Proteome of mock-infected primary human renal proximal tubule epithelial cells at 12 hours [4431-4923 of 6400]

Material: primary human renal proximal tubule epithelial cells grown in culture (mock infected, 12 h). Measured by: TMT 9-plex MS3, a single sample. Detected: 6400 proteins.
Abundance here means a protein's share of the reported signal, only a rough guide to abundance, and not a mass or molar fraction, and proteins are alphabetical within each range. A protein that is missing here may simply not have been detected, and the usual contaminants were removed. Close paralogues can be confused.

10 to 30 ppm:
  ABCB10
  ABHD17A
  ABHD17B
  ABTB3
  ACAP3
  ACSL6
  ACTR5
  ACYP2
  ADAT1
  ADO
  AGAP1
  AGMAT
  AGO4
  AKT1S1
  ALAS1
  ANAPC2
  ANKRD13A
  ANKRD44
  AP1S1
  ARAP3
  ARHGAP22
  ARHGEF17
  ARID2
  ARID4A
  ARMCX1
  ARRDC1
  ARSK
  ATF1
  ATF6
  ATG2B
  ATG4B
  ATP10D
  ATP5F1D
  ATP5F1E
  ATP6V0A2
  ATP8A2
  AUP1
  B3GALT6
  BBS2
  BCL7A
  BCORL1
  BECN1
  BIN3
  BLOC1S1
  BLOC1S2
  BNIP1
  BRAF
  BRK1
  BST1
  BUD23
  C12orf75
  C19orf47
  C2CD2
  C3orf38
  C5orf24
  CABLES1
  CACUL1
  CADM4
  CAMLG
  CASP2
  CBFB
  CBLL1
  CCDC127
  CCND1
  CCNH
  CCNT1
  CCNY
  CD2BP2
  CD47
  CD99L2
  CDC37L1
  CDK5RAP1
  CDKN2AIPNL
  CEP192
  CEP97
  CGN
  CHD1L
  CHM
  CHMP7
  CHRD
  CHUK
  CKMT1A
  CKS1B
  CLEC16A
  CLOCK
  CMC4
  CMSS1
  CNNM3
  CNNM4
  CNOT10
  CNOT4
  CNPY4
  COMMD7
  COPZ1
  COX19
  COX7A2L
  CPSF3
  CPSF4
  CRNKL1
  CRTC3
  CSNK1D
  CSNK2A2
  CTIF
  CTSF
  CTSO
  CTU2
  CUL9
  CWC15
  CWF19L1
  CWF19L2
  DAP
  DCAF6
  DCPS
  DCTN6
  DCTPP1
  DDHD2
  DDX20
  DDX51
  DDX52
  DENND5A
  DISP1
  DLGAP5
  DMD
  DNAAF5
  DNAJC17
  DNAL1
  DPH1
  DUSP12
  DUSP23
  DVL2
  ECSIT
  EFNB2
  EHMT2
  EIF1AD
  EIF2B1
  EIF4EBP2
  EIF5A2
  EMC3
  EPCAM
  ERCC2
  ERCC4
  ERICH5
  EXOSC4
  EXOSC9
  F8A1
  FADS1
  FAF1
  FAM117B
  FAM118B
  FBH1
  FBLN1
  FCHSD1
  FDX1
  FGD1
  FGF2
  FHOD3
  FKBP7
  FNTA
  FPGT
  FUNDC2
  FUT8
  GALNT16
  GALT
  GAMT
  GATC
  GATM
  GCSH
  GEMIN4
  GGPS1
  GINM1
  GINS4
  GLIPR2
  GOLGA7
  GPATCH11
  GPATCH4
  GPR180
  GRIK2
  GSTT2
  GTF2H2
  GTPBP10
  H3-3A
  HARS2
  HAUS6
  HDAC9
  HEATR5A
  HELLS
  HMGCR
  HNF1B
  HOMER2
  HPS6
  HRH1
  HSF1
  HSPA2
  IDS
  IDUA
  IFI35
  IFNGR1
  IFT46
  IGF1R
  IGFBP3
  IGSF8
  ILRUN
  IMP3
  IMPACT
  INPP5K
  IQSEC2
  IRAK1
  ISG20L2
  ISOC1
  ITFG2
  ITGB4
  ITGB6
  ITM2B
  ITPRIP
  JMY
  KCMF1
  KDM4B
  KHK
  KIAA1143
  KIF20A
  KLHDC4
  KLHL11
  KRIT1
  L2HGDH
  LAMA1
  LAS1L
  LDLR
  LEO1
  LGALS8
  LIMD2
  LNPK
  LRRC8A
  LSM3
  LSM6
  LSS
  LTBP3
  LYN
  LYPLAL1
  LZTS3
  MAD2L1
  MADD
  MAP1LC3B2
  MAP2K1
  MAP2K6
  MAP3K1
  MAP3K2
  MAP3K4
  MARCHF6
  MARS2
  MB21D2
  MCEE
  MED15
  MED20
  METTL1
  MFF
  MGME1
  MGST3
  MIF4GD
  MINDY2
  MLF2
  MLST8
  MLYCD
  MOCS2
  MORF4L1
  MORF4L2
  MPHOSPH10
  MPP1
  MRPL27
  MRPL32
  MRPL34
  MRPL41
  MRPL43
  MRPL54
  MRPL9
  MRPS11
  MRPS18C
  MST1R
  MTCH1
  MTCL3
  MTHFR
  MTRF1L
  MVB12A
  MXRA7
  MYG1
  MYO19
  N4BP1
  NAGPA
  NBEAL2
  NCOA5
  NDC80
  NDUFAF1
  NEDD4L
  NFX1
  NFYB
  NHSL1
  NISCH
  NMNAT3
  NOA1
  NOB1
  NOL4L
  NOL6
  NOL7
  NOP9
  NOSTRIN
  NPTN
  NR3C1
  NRBP2
  NUDT14
  NUP160
  NUP35
  NVL
  NXN
  OBSL1
  ORC2
  OSGEPL1
  OVCA2
  PANK2
  PARD6B
  PARP16
  PAWR
  PCBD2
  PCGF2
  PCLAF
  PCTP
  PEX16
  PEX6
  PGAP6
  PGM5
  PLA2G4B
  PLCG2
  PLCH1
  PLD3
  PLEK2
  PLEKHO2
  PLSCR3
  PNKD
  POLD2
  POLD3
  POLR2G
  POLR2L
  POLR3B
  POLRMT
  POTEE
  PPCDC
  PPP1R16A
  PPP2R5C
  PPP6R2
  PQBP1
  PRAG1
  PREB
  PRMT7
  PRPF38B
  PTDSS2
  PTEN
  PTK2B
  PUS1
  PYGM
  QPCTL
  QSOX1
  RAB3C
  RAB4A
  RABL2A
  RABL3
  RAC2
  RAD1
  RAF1
  RAMAC
  RANBP6
  RAP1B
  RAP2C
  RASA3
  RBBP5
  RBBP9
  RBM34
  RBMXL1
  RECQL5
  REEP6
  RGL2
  RIOK2
  RNF25
  RPL37
  RPRD1B
  RPS15A
  RPS6KA4
  RPS6KB2
  RRP9
  RSBN1L
  RTN4IP1
  S100A3
  SAMD9
  SBNO1
  SCAP
  SDCCAG8
  SECISBP2
  SECISBP2L
  SENP1
  SFXN2
  SH3BP1
  SH3PXD2A
  SIAH1
  SIKE1
  SLC12A9
  SLC27A1
  SLC2A9
  SLC34A2
  SLC39A7
  SLC39A8
  SLC9A6
  SLX4
  SMAD3
  SMC5
  SMNDC1
  SNAPIN
  SPDL1
  SPIN1
  SSH1
  STARD13
  STK11IP
  STX10
  SULT1A1
  SVIP
  TACC2
  TAF12
  TAF2
  TAF8
  TANK
  TAOK2
  TAP1
  TBCEL
  TCEAL3
  TCIRG1
  TFB1M
  TFCP2
  TFEB
  TGFB1I1
  TIMELESS
  TM7SF3
  TMEM131
  TMEM184B
  TMT1A
  TNFAIP2
  TNRC6A
  TOM1L1
  TOR1B
  TOX4
  TPX2
  TRA2A
  TRAF3
  TRAFD1
  TRAK2
  TRAPPC1
  TRAPPC4
  TRIM4
  TRIM47
  TRIP13
  TRMT1L
  TRMT2A
  TRMT6
  TRNAU1AP
  TRPS1
  TSEN34
  TXNRD3
  TYW1
  UBR3
  UFM1
  UGCG
  UHRF1
  UHRF2
  UMAD1
  UNC119B
  UPF3B
  UPK1B
  UQCC1
  URB2
  USP19
  VGLL4
  VPS13D
  WDR13
  WDR4
  WDR47
  WDR5
  WDR6
  WDR72
  WIZ
  XPC
  XPR1
  ZC3HAV1L
  ZCRB1
  ZFAND5
  ZFPL1
  ZGPAT
  ZMYM2
  ZNG1A